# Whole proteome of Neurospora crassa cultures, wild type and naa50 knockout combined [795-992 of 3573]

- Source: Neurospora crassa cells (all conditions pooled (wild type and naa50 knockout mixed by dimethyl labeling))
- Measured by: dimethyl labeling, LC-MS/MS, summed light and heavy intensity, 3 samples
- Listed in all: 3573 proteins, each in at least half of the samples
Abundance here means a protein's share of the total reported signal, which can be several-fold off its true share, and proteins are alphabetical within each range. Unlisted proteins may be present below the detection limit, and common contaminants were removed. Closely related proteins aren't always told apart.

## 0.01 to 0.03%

| gene | accession | name |
| --- | --- | --- |
| 103E1.170 | Q870Y1 | Mannose-6-phosphate isomerase |
| acu-5 | P16929 | Acetyl-coenzyme A synthetase |
| acw-11 | Q7SF37 | Anchored cell wall protein 11 |
| ad-7 | F5HFP2 | Amidophosphoribosyltransferase |
| adi1 | Q7RXR1 | Acireductone dioxygenase |
| ala | Q7RZ96 | Alanine aminotransferase |
| ampp | Q7RYL6 | Probable Xaa-Pro aminopeptidase P |
| apg-6 | Q8WZY7 | Autophagy-related protein 8 |
| ara-1 | Q7S785 | Leucine aminopeptidase 2 |
| arp2 | Q1K5W6 | Actin-related protein 2 |
| B11B22.010 | Q9P4Z1 | E3 ubiquitin-protein ligase TOM1-like |
| B1O14.280 | P21976 | NADH-ubiquinone oxidoreductase 20.8 kDa subunit |
| cka | Q8TG13 | Casein kinase II subunit alpha |
| cog-6 | Q7S4D8 | Conserved oligomeric Golgi complex subunit 6 |
| cox-13 | Q1K8U2 | Cytochrome c oxidase subunit 12, mitochondrial |
| cox-4 | P06809 | Cytochrome c oxidase subunit 4, mitochondrial |
| crf4-1 | Q7RXH5 | Chromatin remodelling complex ATPase chain ISW1 |
| cya-4 | P06810 | Cytochrome c oxidase subunit 5, mitochondrial |
| cyp41 | Q9P3X9 | 41 kDa peptidyl-prolyl cis-trans isomerase |
| dre2 | Q871G3 | Fe-S cluster assembly protein dre2 |
| ecd-2 | A7UX65 | Early conidial development-2 protein |
| gel-4 | Q7S962 | 1,3-beta-glucanosyltransferase |
| get3 | Q870U4 | ATPase get3 |
| gna-1 | Q05425 | Guanine nucleotide-binding protein alpha-1 subunit |
| het-c | Q7RW88 | Glycine rich protein |
| hpt-1 | V5IR58 | Histidine phosphotransferase-1, variant 1 |
| isn-1 | Q7SDZ1 | IMP-specific 5'-nucleotidase 1 |
| kyn-2 | Q7RXY2 | Kynureninase 2 |
| lap1 | Q7RYC8 | Leucine aminopeptidase 1 |
| lpl | O42790 | Lysophospholipase |
| mak-1 | Q7RVR1 | Mitogen-activated protein kinase |
| mak-2 | V5IKE7 | Mitogen-activated protein kinase |
| mcb | Q01386 | cAMP-dependent protein kinase regulatory subunit |
| met-7 | P38675 | Cystathionine gamma-synthase |
| mig-2 | Q7SF03 | NADPH dehydrogenase |
| mig-5 | Q1K5R1 | Aldo-keto reductase family 1 member C13 |
| mpp | P23955 | Mitochondrial-processing peptidase subunit alpha |
| mri-1 | Q7S4G7 | Methylthioribose-1-phosphate isomerase |
| mrp13 | Q7RYW7 | Small ribosomal subunit protein mS27 |
| mrp51 | A7UWX2 | Small ribosomal subunit protein bS1m |
| mrpl17 | Q7S1Z3 | Large ribosomal subunit protein mL46 |
| myo-1 | Q7SDM3 | Myosin-1 |
| NCU00030 | Q7RY75 | Endonuclease |
| NCU00173 | Q7RXB4 | S-formylglutathione hydrolase |
| NCU00227 | Q7RZY4 | Sidoreflexin |
| NCU00410 | Q1K5S6 | Eukaryotic release factor 1 |
| NCU00456 | Q7RXY8 | Uncharacterized protein |
| NCU00465 | U9WH18 | Chaperone dnaJ |
| NCU00481 | Q7RWU6 | A-pheromone processing metallopeptidase Ste23 |
| NCU00573 | Q7SF77 | Hsp70-like protein |
| NCU00614 | Q7SI37 | DUF1620 domain-containing protein |
| NCU00655 | V5IR42 | Mitochondrial enoyl reductase |
| NCU00681 | Q7SHX2 | GTPase activating protein |
| NCU00712 | Q7SET4 | 3-hydroxy-3-methylglutaryl coenzyme A reductase |
| NCU00742 | Q7SED6 | Glycerol-3-phosphate dehydrogenase |
| NCU00793 | Q7SFT8 | Trehalose phosphate synthase |
| NCU00813 | Q7SEC1 | Disulfide isomerase |
| NCU00864 | Q7SFG7 | TIM-barrel enzyme family protein |
| NCU00880 | Q7SFF1 | Phospholipase A-2-activating protein |
| NCU00895 | Q7SFD7 | RAB GTPase Ypt5 |
| NCU00903 | Q7SCV3 | DUF7721 domain-containing protein |
| NCU00904 | Q7SCV2 | D-lactate dehydrogenase |
| NCU00936 | V5IPY2 | Succinate-semialdehyde dehydrogenase |
| NCU01170 | Q1K863 | AMP-binding domain-containing protein |
| NCU01331 | Q1K7U2 | Ribonucloprotein |
| NCU01446 | V5ILW3 | Uracil phosphoribosyltransferase |
| NCU01454 | A3RNH6 | Mitochondrial hydrolase |
| NCU01638 | F5HFM2 | DNA-directed RNA polymerase subunit |
| NCU01689 | V5INK3 | Mitochondrial DNA replication protein YHM2 |
| NCU02013 | Q7SFL9 | MICOS complex subunit mic19 |
| NCU02018 | Q7SFL4 | Short chain dehydrogenase |
| NCU02076 | Q7SEY8 | Eukaryotic translation initiation factor 4E |
| NCU02113 | Q7SDM1 | Ubiquitin-conjugating enzyme E2 13 |
| NCU02414 | Q7S4E5 | Translation initiation factor eif-2b epsilon subunit |
| NCU02479 | Q7SG85 | Glutamine synthetase |
| NCU02493 | Q7SG71 | Proteasome subunit alpha type |
| NCU02513 | Q7SHU9 | ATP-dependent (S)-NAD(P)H-hydrate dehydratase |
| NCU02520 | Q7SHU3 | Thioredoxin |
| NCU02533 | Q7SHT0 | DNA-directed RNA polymerase I and III polypeptide |
| NCU02538 | Q7SHS6 | Coatomer subunit zeta |
| NCU02765 | Q7SE29 | RNA binding protein |
| NCU03023 | Q7SGZ3 | Phenol 2-monooxygenase |
| NCU03087 | V5IRK3 | Diploid state maintenance protein chpA |
| NCU03092 | Q7SCZ4 | Nuclear localization sequence binding protein |
| NCU03255 | Q7SEH2 | 3-phytase A |
| NCU03283 | V5IR23 | 2-keto-4-pentenoate hydratase |
| NCU03358 | Q7RXD8 | Ketoreductase |
| NCU03690 | Q1K804 | Importin beta-2 subunit |
| NCU03749 | V5IL53 | Hydroxyacylglutathione hydrolase |
| NCU03768 | V5ILF4 | Lysophospholipase |
| NCU03797 | Q1K7H3 | Ubiquitin C-terminal hydrolase |
| NCU03859 | Q7RW75 | MYG1 protein |
| NCU03886 | Q7RZE1 | PH domain-containing protein |
| NCU04098 | Q1K6V6 | Monothiol glutaredoxin-5 |
| NCU04114 | Q7S7U5 | Cytochrome c oxidase subunit 7, mitochondrial |
| NCU04238 | Q1K7J7 | Histone H1-binding protein |
| NCU04410 | Q7RZ64 | tRNA ligase |
| NCU04442 | Q7RZ32 | UDP-glucose 4-epimerase |
| NCU04583 | Q1K655 | Acetyltransferase |
| NCU04648 | V5INQ7 | Glutamine-dependent NAD(+) synthetase |
| NCU04766 | Q7S687 | Ccr4-Not transcription complex subunit |
| NCU04898 | Q7S1D7 | Cation-transporting ATPase |
| NCU04907 | Q7S3W0 | S-adenosyl-L-methionine-dependent methyltransferase |
| NCU04996 | Q7RW52 | N-acetyltransferase domain-containing protein |
| NCU05160 | Q7S8H3 | ATP-dependent Zn protease |
| NCU05164 | Q7S8G9 | Short chain dehydrogenase/reductase SDR |
| NCU05234 | Q7S8H4 | GTP-binding protein ryh1 |
| NCU05278 | Q7S8K7 | Cytochrome P450 61 |
| NCU05289 | Q7S908 | Nucleolar GTP-binding protein 1 |
| NCU05400 | Q1K8R9 | LsmAD domain-containing protein |
| NCU05513 | Q7S6S6 | RCC1-like domain-containing protein |
| NCU05594 | Q7S6W9 | L-galactose dehydrogenase |
| NCU05650 | Q7S610 | Karyopherin Kap123 |
| NCU05680 | Q7SAY4 | Alpha-1,2-mannosyltransferase Kre5 |
| NCU05777 | Q7S5R6 | Ubiquitin carboxyl-terminal hydrolase |
| NCU05800 | V5ILT0 | Zinc knuckle domain-containing protein |
| NCU06017 | Q7S3W5 | Thiosulfate sulfurtransferase |
| NCU06062 | Q7S4Y8 | Aerobactin siderophore biosynthesis protein iucB |
| NCU06086 | Q7S486 | Regulatory protein suaprga1 |
| NCU06108 | Q7S5H9 | UPF0135 protein |
| NCU06300 | Q7SAD0 | Guanylate kinase |
| NCU06342 | Q7S9W4 | Phospholipase |
| NCU06344 | Q7S9W2 | Disulfide isomerase |
| NCU06417 | Q7RYZ8 | Uracil-5-carboxylate decarboxylase |
| NCU06543 | Q7S9I3 | Acyl-CoA dehydrogenase |
| NCU06544 | P87253 | Protein kinase C-like |
| NCU06588 | Q7S8M6 | Uncharacterized protein |
| NCU06617 | Q7S9P8 | Myosin regulatory light chain cdc4 |
| NCU06720 | Q1K6X1 | Carboxypeptidase |
| NCU06970 | V5IML6 | Ribose-phosphate pyrophosphokinase II |
| NCU07126 | Q7S6C6 | N-acetyltransferase domain-containing protein |
| NCU07352 | V5IR89 | Globin-sensor domain-containing protein |
| NCU07437 | Q7SF16 | Eukaryotic translation initiation factor 1A |
| NCU07506 | V5INW5 | Fumarylacetoacetate hydrolase |
| NCU07585 | Q7SBH1 | Siroheme synthase |
| NCU07589 | Q7SBG7 | Acetyltransferase |
| NCU07719 | Q7S8S0 | Isopentenyl-diphosphate delta-isomerase |
| NCU07738 | Q7S0V4 | Ca3427-like PBP 2 domain-containing protein |
| NCU07746 | Q7S1T2 | F-box domain-containing protein |
| NCU08008 | Q7SAN3 | Adenylyl cyclase-associated protein |
| NCU08092 | Q7SGJ2 | Nipsnap family protein |
| NCU08132 | Q7S4J9 | Alpha-1,3-glucan synthase Ags2 |
| NCU08133 | Q7S4J8 | Carbonic anhydrase |
| NCU08183 | Q7S4B0 | Methyltransf_11 domain-containing protein |
| NCU08275 | Q7S8J2 | Aromatic-L-amino-acid decarboxylase |
| NCU08333 | Q7SGS9 | Bleomycin hydrolase |
| NCU08402 | Q7SC51 | Zinc-binding alcohol dehydrogenase |
| NCU08561 | Q7SAV0 | Succinate/fumarate mitochondrial transporter |
| NCU08568 | Q7SB27 | ADP-ribose pyrophosphatase |
| NCU08603 | Q7SDF9 | Ankyrin repeat protein |
| NCU08678 | Q7S8V7 | Translation machinery-associated protein 20 |
| NCU08811 | Q7S8S4 | Arf GTPase-activating protein |
| NCU08949 | V5IPL7 | DUF1761-domain-containing protein |
| NCU08973 | Q7S2Z6 | SNARE protein Ykt6 |
| NCU08997 | U9W3L2 | Alkaline phosphatase |
| NCU09043 | Q7S2T2 | Caleosin domain-containing protein |
| NCU09058 | Q7S1U1 | Enoyl-CoA hydratase |
| NCU09138 | Q7S2L1 | Peroxisomal dehydratase |
| NCU09371 | Q7RVJ3 | 6,7-dimethyl-8-ribityllumazine synthase |
| NCU09469 | Q7SC12 | EF hand domain-containing protein |
| NCU09537 | Q7S2C4 | Rho-GTPase-activating protein 8 |
| NCU09794 | Q7S5Z9 | NAD-binding Rossmann fold oxidoreductase |
| NCU09821 | Q7SCP6 | Oxidoreductase |
| NCU09931 | F5H9K1 | Oxidoreductase |
| NCU10311 | A7UXE7 | Mitochondrial ribosomal protein subunit S4 |
| NCU10477 | A7UWM6 | Ubiquitin-conjugating enzyme E2 |
| NCU10572 | V5ILT5 | Short chain oxidoreductase |
| NCU10747 | A7UWA2 | Nucleoporin Pom152 |
| NCU11027 | V5IP54 | Zinc metalloprotease |
| nic-3 | Q7S3C9 | Kynurenine 3-monooxygenase |
| nuo18.4 | Q7RWU3 | NADH:ubiquinone oxidoreductase 18.4kD subunit |
| nuo40 | P25284 | NADH-ubiquinone oxidoreductase 40 kDa subunit, mitochondrial |
| nup-20 | Q7RZF5 | Protein transport protein sec13 |
| ods | Q7S463 | Delta-12 fatty acid desaturase |
| pan-1 | Q7SAT8 | Actin cytoskeleton-regulatory complex protein pan-1 |
| pcb-4 | Q9P6U7 | Probable proteasome subunit beta type-4 |
| pcn | Q7SF71 | Proliferating cell nuclear antigen |
| pda-1 | Q6MW51 | Porphobilinogen deaminase |
| pdx-3 | Q7SCS3 | Glycerol-3-phosphate phosphatase 1 |
| pph-1 | P48580 | Serine/threonine-protein phosphatase PP2A catalytic subunit |
| pro-4 | Q7RYM2 | Glutamate 5-kinase |
| rac-1 | Q7RW05 | Small GTPase RAC |
| ras-1 | P22126 | Protein ras-1 |
| rgb-1 | V5IPN6 | Protein phosphatase PP2A regulatory subunit B |
| rpn-12 | Q7S027 | 26S proteasome non-ATPase regulatory subunit 8 |
| rpn-8 | Q8WZY4 | 26S proteasome regulatory subunit rpn-8 |
| rsm28 | Q7SG49 | Small ribosomal subunit protein mS46 |
| spt-6 | Q8NIV6 | Transcription elongation factor spt-6 |
| syn-2 | Q1K7J3 | Syntaxin 2 |
| tca-17 | Q7SES6 | L-lactate dehydrogenase |
| tca-2 | V5IQA3 | Citrate synthase |
| tif-6 | Q7S2W6 | Eukaryotic translation initiation factor 6 |
| tim44 | Q1K930 | Mitochondrial import inner membrane translocase subunit TIM44 |
| tom22 | Q07335 | Mitochondrial import receptor subunit tom22 |
| trm5 | F5HAU9 | tRNA (guanine(37)-N(1))-methyltransferase |
| vel | Q7RYQ4 | Non-specific serine/threonine protein kinase |
| vma-4 | Q01278 | V-type proton ATPase subunit E |
| ylo-1 | Q1K615 | Beta-apo-4'-carotenal oxygenase |